sfpq (Splicing factor proline/glutamine rich (Polypyrimidine tract binding protein associated)) in Danio rerio

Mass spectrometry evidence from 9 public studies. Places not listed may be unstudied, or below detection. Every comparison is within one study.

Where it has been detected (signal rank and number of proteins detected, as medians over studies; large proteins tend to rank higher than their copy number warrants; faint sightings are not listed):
* PAC2 cells: rank 220 of 6400 (1 study)
* larva: rank 220 of 3700 (2 studies, 120 to 310)
* endothelial cells: rank 280 of 2000 (1 study)
* liver: rank 460 of 5200 (1 study)
* atrium: rank 650 of 5300 (1 study)
* ventricle: rank 720 of 5000 (1 study)
* larval trunk: rank 770 of 5700 (1 study)
* testis: rank 490 of 1100 (1 study)
* sperm: rank 2000 of 4700 (1 study)